== Glutathione reductase, mitochondrial (Gsr) in Mus musculus (entries 1 to 259 of 518) ==

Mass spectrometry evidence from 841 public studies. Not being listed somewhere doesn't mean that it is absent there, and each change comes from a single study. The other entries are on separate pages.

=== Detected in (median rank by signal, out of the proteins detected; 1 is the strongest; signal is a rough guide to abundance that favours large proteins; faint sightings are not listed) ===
- AML cells: #79 of 5600 (1 study)
- blood myeloid cells: #140 of 6000 (1 study)
- Hoxb8-derived neutrophils: #120 of 3900 (1 study)
- peritoneal macrophages: #170 of 6800 (1 study)
- monocytic MDSCs: #97 of 1900 (1 study)
- lung neutrophils: #140 of 4000 (2 studies, 77 to 210)
- bone marrow neutrophils: #150 of 3700 (4 studies, 97 to 240)
- lineage-negative bone marrow cells: #210 of 4000 (1 study)
- AML12 cells: #220 of 4100 (3 studies, 130 to 220)
- spleen T cells: #200 of 3300 (1 study)
- alveolar macrophages: #240 of 4000 (1 study)
- preosteoclasts: #290 of 5600 (1 study)
- pancreatic islets: #300 of 5500 (7 studies, 220 to 670)
- colonic mucus: #170 of 1500 (1 study)
- iKras PDAC cells: #310 of 5100 (1 study)
- spermatocytes: #360 of 7000 (1 study)
- lung adenocarcinoma cells: #320 of 5500 (1 study)
- reprogrammed hepatocytes: #280 of 3800 (1 study)
- pluripotent stem cells: #380 of 7000 (1 study)
- forearm bone: #400 of 6400 (1 study)
- small intestine epithelium: #330 of 4200 (2 studies, 300 to 350)
- bone marrow monocytes: #320 of 4100 (1 study)
- blood progenitor cells: #460 of 8300 (1 study)
- splenic red pulp macrophages: #420 of 6400 (1 study)
- bone marrow: #290 of 2600 (5 studies, 160 to 930)
- pelvis: #450 of 6100 (1 study)
- jejunum: #390 of 4500 (4 studies, 210 to 470)
- synovial fluid: #250 of 2000 (1 study)
- J774A.1 cells: #460 of 5900 (1 study)
- Hoxb8 progenitor cells: #420 of 4800 (1 study)
- kidney glomerulus: #570 of 8800 (1 study)
- liver sinusoidal endothelial cells: #490 of 6500 (1 study)
- hepatoma cells: #570 of 8600 (1 study)
- cecal contents (microbial community with Mus musculus): #260 of 1800 (1 study)
- small cell lung cancer cells: #470 of 5700 (1 study)
- pancreatic cancer cells: #520 of 7100 (1 study)
- bone marrow inflammatory monocytes: #510 of 6700 (1 study)
- calvaria: #430 of 4600 (1 study)
- cortical thymic epithelial cells: #350 of 2900 (1 study)
- intestinal juice: #120 of 360 (1 study)
- midbrain: #460 of 5100 (1 study)
- distal colon: #500 of 6000 (1 study)
- cultured microglia: #560 of 7000 (1 study)
- naive CD8+ T cells: #460 of 4700 (2 studies, 210 to 710)
- cortical cultures (Mus musculus with Human alphaherpesvirus 1): #440 of 4100 (1 study)
- glomerular endothelial cells: #430 of 4000 (1 study)
- cecum: #450 of 4200 (1 study)
- sublingual gland: #430 of 3900 (1 study)
- spermatogonia: #550 of 5900 (2 studies, 330 to 770)
- mini-oocytes: #560 of 6000 (1 study)
- cortical cultures: #470 of 4200 (1 study)
- Hoxb8-derived macrophages: #520 of 5100 (2 studies, 500 to 550)
- intestine: #570 of 6000 (4 studies, 200 to 1900)
- pancreatic beta cells: #380 of 2700 (2 studies, 240 to 520)
- ileum: #450 of 3600 (2 studies, 430 to 470)
- saliva: #400 of 2700 (1 study)
- blood basophils: #460 of 3700 (1 study)
- thymus: #680 of 7800 (3 studies, 400 to 920)
- brain interstitial fluid: #170 of 510 (1 study)
- kidney: #540 of 4800 (28 studies, middle half 400 to 690)
- intestinal organoids: #530 of 4600 (3 studies, 280 to 630)
- peritoneal exudate cells: #540 of 4700 (1 study)
- cortical projection neurons: #300 of 1400 (1 study)
- femur: #480 of 3700 (2 studies)
- intestinal epithelial cells: #670 of 7300 (1 study)
- submandibular gland: #500 of 3900 (1 study)
- rectus femoris muscle: #420 of 2700 (1 study)
- aortic root: #410 of 2400 (1 study)
- bronchoalveolar lavage fluid: #220 of 690 (4 studies, 120 to 310)
- mIMCD-3 cells: #590 of 5100 (2 studies, 550 to 620)
- colon: #480 of 3300 (12 studies, middle half 430 to 670)
- spinal cord neural stem cells: #620 of 5400 (1 study)
- small intestine: #660 of 6000 (2 studies, 220 to 1100)
- Pfa1 cells: #550 of 4100 (1 study)
- colon (Mus musculus with Citrobacter rodentium): #600 of 4700 (1 study)
- MutuDC cells: #700 of 6400 (1 study)
- proximal colon: #670 of 5900 (1 study)
- lung fibroblasts: #730 of 7100 (1 study)
- NCU10K cells: #520 of 3600 (1 study)
- retinal progenitor cells: #600 of 4700 (1 study)
- embryonic stem cells: #620 of 4900 (26 studies, middle half 500 to 1000)
- alveolar type 2 cells: #550 of 3700 (1 study)
- mesangial cells: #540 of 3500 (1 study)
- gonadal adipose tissue: #730 of 6400 (1 study)
- peripheral nerve: #500 of 2900 (1 study)
- osteoclasts: #550 of 3400 (1 study)
- cerebellum: #630 of 4500 (10 studies, middle half 600 to 1000)
- ovary: #790 of 6900 (2 studies, 680 to 900)
- LM3 cells: #720 of 5800 (1 study)
- Ba/F3 cells: #670 of 4900 (3 studies, 590 to 700)
- BV-2 cells: #750 of 6000 (5 studies, 730 to 1600)
- C2C12 myoblasts: #400 of 1700 (1 study)
- kidney cortex: #410 of 1700 (2 studies, 240 to 580)
- glomeruli: #980 of 9700 (1 study)
- muscle-tendon junction: #580 of 3400 (1 study)
- bEnd.3 cells: #740 of 5300 (2 studies, 670 to 820)
- liver endothelial cells: #650 of 4100 (1 study)
- stomach: #890 of 7700 (3 studies, 890 to 1300)
- germinal vesicle oocytes: #630 of 3800 (2 studies, 320 to 940)
- MII oocytes: #740 of 5200 (3 studies, 580 to 1000)
- late 2-cell embryo: #740 of 5200 (2 studies, 580 to 910)
- natural killer cells: #700 of 4600 (2 studies, 400 to 990)
- thoracic aorta: #920 of 7900 (1 study)
- kidney (Mus musculus with Mouse kidney parvovirus): #480 of 2100 (1 study)
- feces (microbial community with Mus musculus): #290 of 750 (1 study)
- Hepa 1-6 cells: #830 of 6100 (2 studies, 730 to 920)
- kidney abscess (Mus musculus with Staphylococcus aureus): #490 of 2100 (1 study)
- ascites: #410 of 1500 (2 studies, 400 to 420)
- muscle stem cells: #830 of 5900 (2 studies, 300 to 1400)
- leukemia stem cells: #850 of 6100 (2 studies, 250 to 1400)
- glomerulus: #710 of 4200 (5 studies, 440 to 1700)
- pancreatic epithelial cells: #820 of 5400 (1 study)
- MPC3 cells: #560 of 2500 (1 study)
- intestinal crypts: #690 of 3800 (2 studies, 470 to 910)
- cytotoxic T cells: #910 of 6600 (5 studies, 820 to 1200)
- γδT17 cells: #880 of 6100 (1 study)
- CD4+ T cells: #880 of 6100 (9 studies, middle half 630 to 980)
- type II pneumocytes: #460 of 1600 (1 study)
- cancer-associated fibroblasts: #840 of 5500 (1 study)
- subcutaneous white adipose tissue: #890 of 6100 (3 studies, 830 to 1900)
- spleen: #890 of 6100 (13 studies, middle half 560 to 1000)
- late 1-cell embryo: #830 of 5200 (2 studies, 670 to 990)
- neocortex: #820 of 5100 (1 study)
- frontal cortex: #860 of 5400 (2 studies, 450 to 1300)
- colon epithelial cells: #800 of 4700 (5 studies, 300 to 2700)
- cochlea: #420 of 1300 (1 study)
- T cells: #830 of 5100 (4 studies, 430 to 1100)
- MH22a cells: #930 of 6300 (1 study)
- sperm: #770 of 4200 (3 studies, 590 to 1100)
- macrophages: #880 of 5500 (2 studies, 710 to 1000)
- myeloid-derived suppressor cells: #220 of 340 (1 study)
- gastruloids: #840 of 5000 (1 study)
- spinal cord macrophages: #1100 of 8400 (1 study)
- MEF cells: #860 of 5100 (1 study)
- peritoneal mast cells: #820 of 4700 (1 study)
- bone marrow-derived macrophages: #720 of 3600 (13 studies, middle half 560 to 900)
- lymph node T cells: #1000 of 7000 (1 study)
- Neuro-2a cells: #870 of 5200 (4 studies, 490 to 1700)
- colon crypt stem cells: #490 of 1600 (1 study)
- trachea: #440 of 1300 (1 study)
- cortex: #800 of 4200 (3 studies, 470 to 1100)
- CD8+ T cells: #1000 of 6500 (15 studies, middle half 680 to 1200)
- RAW264.7 cells: #870 of 4900 (5 studies, 460 to 1100)
- kidney medullary cells: #810 of 4200 (1 study)
- bone marrow-derived dendritic cells: #670 of 2900 (2 studies, 320 to 1000)
- oocytes: #750 of 3600 (3 studies, 450 to 830)
- liver: #850 of 4500 (93 studies, middle half 720 to 1000)
- testis: #900 of 5200 (9 studies, middle half 630 to 1000)
- hepatocytes: #790 of 3900 (5 studies, 400 to 2600)
- 3T3-L1 adipocytes: #690 of 3000 (1 study)
- gonadal white adipocytes: #1100 of 7600 (1 study)
- cortical astrocytes: #1000 of 6500 (1 study)
- tendon: #760 of 3600 (1 study)
- back skin dermis: #560 of 1900 (1 study)
- NSC-34 cells: #1000 of 6300 (1 study)
- intestinal dendritic cells: #310 of 580 (1 study)
- Th17 cells: #880 of 4600 (2 studies, 860 to 910)
- IMG microglial cells: #1100 of 7700 (2 studies, 1000 to 1300)
- colon tuft cells: #380 of 830 (1 study)
- colon absorptive progenitor cells: #540 of 1600 (1 study)
- podocytes: #1000 of 5500 (2 studies, 780 to 1200)
- full-grown oocytes: #770 of 3200 (2 studies, 670 to 870)
- nucleus pulposus: #890 of 4300 (1 study)
- GT1-7 cells: #830 of 3700 (1 study)
- cortico-hippocampal neurons: #850 of 3800 (1 study)
- bone marrow-derived macrophages (Mus musculus with Mycobacterium avium): #640 of 2100 (1 study)
- right atrium: #1000 of 5500 (2 studies, 680 to 1400)
- neural retina: #1100 of 6200 (2 studies, 850 to 1300)
- mammary tumor cells: #730 of 2800 (2 studies, 460 to 990)
- ear dermis: #620 of 2000 (1 study)
- thalamus: #1300 of 8800 (1 study)
- lung: #1000 of 5000 (19 studies, middle half 810 to 1200)
- immortalized bone marrow-derived macrophages: #930 of 4400 (5 studies, 720 to 1900)
- left atrium: #1000 of 5300 (2 studies, 660 to 1400)
- brain endothelial cells: #860 of 3700 (6 studies, 410 to 1500)
- colon enterocytes: #560 of 1500 (1 study)
- prostate: #800 of 3100 (2 studies, 600 to 1000)
- LSK hematopoietic stem and progenitor cells: #560 of 1500 (1 study)
- dorsal root ganglion macrophages: #620 of 1900 (1 study)
- olfactory bulb: #880 of 3600 (3 studies, 380 to 1200)
- pancreatic cancer organoids: #1000 of 5100 (1 study)
- neural stem cells: #880 of 3600 (4 studies, 790 to 970)
- reticulocytes: #660 of 2000 (1 study)
- RAW264.7 cells (Mus musculus with Streptococcus suis): #790 of 2800 (1 study)
- nucleus accumbens: #650 of 1900 (3 studies, 520 to 940)
- urine: #540 of 1300 (2 studies, 360 to 720)
- forebrain: #1000 of 4700 (2 studies)
- seminal vesicle: #360 of 560 (1 study)
- liver-recruited macrophages: #1000 of 4600 (1 study)
- C2C12 cells: #1200 of 6100 (2 studies, 920 to 1500)
- large intestine: #1300 of 7300 (1 study)
- visceral adipose tissue: #1200 of 6300 (2 studies, 860 to 1600)
- gastrocnemius muscle: #850 of 3100 (6 studies, 650 to 1300)
- splenic CD4+ T cells: #630 of 1700 (1 study)
- muscle: #910 of 3500 (2 studies, 880 to 940)
- adipose tissue: #1200 of 6500 (1 study)
- ileum (Mus musculus with Schistosoma mansoni): #500 of 1100 (1 study)
- embryo: #1100 of 5400 (2 studies)
- quadriceps muscle: #860 of 3100 (3 studies, 710 to 1200)
- pancreas: #1100 of 4800 (4 studies, 560 to 1100)
- soleus muscle: #920 of 3500 (8 studies, middle half 560 to 1100)
- T-cell blasts: #1000 of 4100 (1 study)
- neural progenitor cells: #1100 of 4600 (2 studies, 800 to 1300)
- lens fiber cells: #750 of 2300 (1 study)
- lung tumor: #1100 of 5000 (2 studies, 790 to 1400)
- hematopoietic progenitor cells: #1300 of 6600 (1 study)
- sciatic nerve: #1200 of 5500 (6 studies, 690 to 1800)
- tenocytes: #1200 of 6200 (1 study)
- gastric epithelial cells: #1000 of 4400 (1 study)
- posterior presomitic mesoderm: #1400 of 7400 (1 study)
- striatum: #1200 of 5100 (9 studies, middle half 600 to 1200)
- 8-cell embryo: #700 of 1900 (4 studies, 500 to 910)
- lung tumor-derived cells: #690 of 1800 (1 study)
- brainstem: #930 of 3300 (1 study)
- flexor digitorum brevis muscle: #660 of 1700 (1 study)
- lacrimal gland: #620 of 1500 (1 study)
- kidney tubules: #1300 of 6100 (2 studies, 1000 to 1500)
- colon secretory progenitor cells: #550 of 1100 (1 study)
- LLC cells: #1200 of 5500 (1 study)
- CGR8 cells: #1300 of 6000 (1 study)
- embryonic fibroblasts: #1200 of 5300 (24 studies, middle half 990 to 1500)
- CLU177 cells: #1100 of 4100 (1 study)
- tear fluid: #600 of 1300 (2 studies, 570 to 620)
- granulosa cells: #930 of 3200 (1 study)
- spinal cord: #960 of 3400 (4 studies, 920 to 1100)
- cerebral microvessels: #800 of 2300 (1 study)
- colon epithelium (Mus musculus with Citrobacter rodentium): #1300 of 6300 (1 study)
- Hoxb8-FL cells: #850 of 2600 (1 study)
- blastocyst: #1100 of 4300 (4 studies, 880 to 2200)
- Purkinje cells: #860 of 2600 (1 study)
- RIL-175 cells: #740 of 1900 (1 study)
- subcutaneous adipose tissue: #1300 of 6200 (2 studies, 1100 to 1600)
- blood plasma: #540 of 960 (5 studies, 200 to 1000)
- medial prefrontal cortex: #850 of 2400 (1 study)
- 2-cell embryo: #750 of 1800 (2 studies, 700 to 800)
- hypothalamus: #1200 of 5000 (8 studies, middle half 1100 to 1600)
- dorsal root ganglion: #1500 of 7900 (3 studies, 1500 to 1600)
- 1-cell embryo: #790 of 2000 (2 studies, 670 to 910)
- microglia: #1300 of 5600 (10 studies, middle half 1000 to 1700)
- aorta: #1100 of 3600 (5 studies, 690 to 1200)
- blood serum: #500 of 790 (2 studies, 280 to 720)
- hippocampal neurons: #1500 of 7300 (2 studies, 730 to 2300)
- B16-F10 cells: #1500 of 7400 (1 study)
- abscess interface (Mus musculus with Staphylococcus aureus): #840 of 2200 (1 study)
- N9 microglia: #1400 of 6300 (1 study)
- 4-cell embryo: #740 of 1700 (4 studies, 470 to 890)
- tibialis anterior muscle: #800 of 2000 (3 studies, 420 to 1400)
- left ventricle: #1300 of 4800 (5 studies, 780 to 1500)
- immortalized macrophages: #1100 of 3400 (2 studies, 1000 to 1100)
- CT26 cells: #830 of 2100 (1 study)
- gonadal white adipose tissue: #590 of 1000 (1 study)
- NIH-3T3 cells: #1200 of 4300 (9 studies, middle half 990 to 1600)
- morula: #890 of 2400 (4 studies, 600 to 1400)
- retina: #1000 of 3100 (15 studies, middle half 750 to 1200)
- cerebral cortex: #1300 of 4800 (14 studies, middle half 1000 to 1600)
- skin: #1300 of 5100 (2 studies, 760 to 1900)
- inhibitory forebrain neurons: #1100 of 3800 (1 study)
- rod photoreceptors: #610 of 1100 (1 study)
- hippocampus: #1200 of 4300 (41 studies, middle half 850 to 1500)